# APE2 (Aminopeptidase 2, mitochondrial), Saccharomyces cerevisiae

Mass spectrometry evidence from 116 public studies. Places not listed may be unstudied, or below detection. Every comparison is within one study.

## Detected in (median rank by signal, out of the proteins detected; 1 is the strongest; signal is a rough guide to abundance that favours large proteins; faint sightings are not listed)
meiotic cells: #190 of 2600 (1 study)
cultured cells: #350 of 2800 (93 studies, middle half 250 to 500)
colonies: #370 of 2500 (1 study)

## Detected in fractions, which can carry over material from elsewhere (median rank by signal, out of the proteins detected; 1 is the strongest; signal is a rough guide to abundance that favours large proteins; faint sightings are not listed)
cultured cells, mitochondria: #310 of 2600 (7 studies, 42 to 680)
cultured cells, vacuoles: #250 of 1600 (4 studies, 120 to 540)
cultured cells, soluble fraction: #300 of 2200 (4 studies, 200 to 370)
cultured cells, chromatin: #440 of 4600 (1 study)
cultured cells, vacuolar membrane: #340 of 2600 (1 study)
cultured cells, cytosol: #360 of 2600 (1 study)
cultured cells, 3,000 g pellet: #540 of 3900 (1 study)
cultured cells, 1,000 g pellet: #600 of 3900 (1 study)
cultured cells, insoluble fraction: #530 of 3000 (2 studies, 470 to 600)
cultured cells, nucleus: #940 of 3400 (1 study)
cultured cells, 6,000 g pellet: #1000 of 4000 (1 study)

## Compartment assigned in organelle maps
cytosol: yeast cells

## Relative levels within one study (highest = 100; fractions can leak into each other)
fractions of cultured cells: whole 100, crude membranes 17, ER membranes, Rtn1 immunoisolation 14, carbonate-washed membranes 11
fractions of cultured cells: 50 kDa filter retentate 100, 100 kDa filter retentate 100, 30 kDa filter retentate 5
fractions of cultured cells: cytosol 100, 3,000 g pellet 92, 1,000 g pellet 72, 6,000 g pellet 35, down to 78,000 g pellet 2

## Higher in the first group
wild-type Saccharomyces cerevisiae cells grown in SCD medium | tunicamycin (4 h) vs untreated | 1.6x (n=4)
soluble fraction of Saccharomyces cerevisiae cultures | 46 °C for 30 min vs 25 °C | 2x (n=3)
Saccharomyces cerevisiae chemostat cultures at dilution rate 0.2 per hour | nitrogen limitation (C/N 30) vs carbon limitation | 2.1x (n=2)
Saccharomyces cerevisiae chemostat cultures at dilution rate 0.2 per hour | nitrogen limitation (C/N 50) vs carbon limitation | 2.6x (n=2)
Saccharomyces cerevisiae chemostat cultures at dilution rate 0.2 per hour | nitrogen limitation (C/N 115) vs carbon limitation | 2.5x (n=2)
BY4741 yeast cells | NatA knockout vs wild type, both grown on glycerol | 1.8x (n=3)
Saccharomyces cerevisiae cells | 37 °C for 60 min vs 25 °C, Hsf1-depleted Msn2/4-deleted cells | 1.9x (n=3)
Saccharomyces cerevisiae cells | Hsf1 depletion with Msn2/Msn4 deletion vs wild type, at 37 °C for 60 min | 1.8x (n=3)
diploid SK1 budding yeast cells | 10 h vs 0 h in sporulation medium | 1.7x (n=3)
Saccharomyces cerevisiae BY4741 cells grown in YPD | 41°C for 4 h vs 25°C, in wild-type | 1.7x (n=3)
Saccharomyces cerevisiae BY4741 cells | 2 h glycerol at 37°C vs glucose, wild type | 1.6x (n=4)
Saccharomyces cerevisiae cells | ethanol vs glucose as carbon source, wild type | 1.7x (n=4)
haploid Saccharomyces cerevisiae cells grown in SCD medium | prior heat shock vs no heat shock, 1 h glucose starvation | 1.7x (n=4)

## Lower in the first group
sucrose gradient fractions of formaldehyde-crosslinked cytoplasmic extracts from Saccharomyces cerevisiae BY4741 cells | 0.45 mM H2O2 (15 min) vs untreated, monosome fraction | 1.7x (n=4)
sucrose gradient fractions of formaldehyde-crosslinked cytoplasmic extracts from Saccharomyces cerevisiae BY4741 cells | 10 mM 3-AT (15 min) vs untreated, monosome fraction | 1.6x (n=4)
Saccharomyces cerevisiae cells | 2 h recovery vs YPE growth, wild type | 1.5x (n=3)
Saccharomyces cerevisiae BY4741 yeast cells | spe1 deletion vs wild type, both under 6 h nitrogen starvation | 1.5x (n=4)
Saccharomyces cerevisiae BY4741 rrp6 deletion cells vs Saccharomyces cerevisiae BY4741 wild-type cells | rrp6 deletion vs wild type, both naive | 1.5x (n=4)
mitochondria isolated from Saccharomyces cerevisiae YPH499 cells | 37 °C vs 23 °C in wild type | 1.5x (n=4)

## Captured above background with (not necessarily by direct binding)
anti-HA pull-downs from Saccharomyces cerevisiae cell lysates | HA-PUB1 mutant N pull-down vs background control pull-down | 6.1x (n=5)
streptavidin pull-downs of biotinylated proteins from isolated mitochondria of Saccharomyces cerevisiae | intermembrane space APEX vs no APEX, wild type | 3.8x (n=4)

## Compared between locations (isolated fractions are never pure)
high-speed sedimentation fractions of cross-linked lysate of Saccharomyces cerevisiae cells expressing Myc-tagged Tpk3 | pellet vs supernatant fraction, unstressed | 56x lower (n=3)
Saccharomyces cerevisiae cells expressing Elo3 bait grown in SCD complete medium | Elo3-isolated ER membranes vs whole cell lysate | 3.8x lower (n=3)
Saccharomyces cerevisiae cells expressing Rtn1 bait grown in SCD complete medium | Rtn1-isolated ER membranes vs whole cell lysate | 3.5x lower (n=3)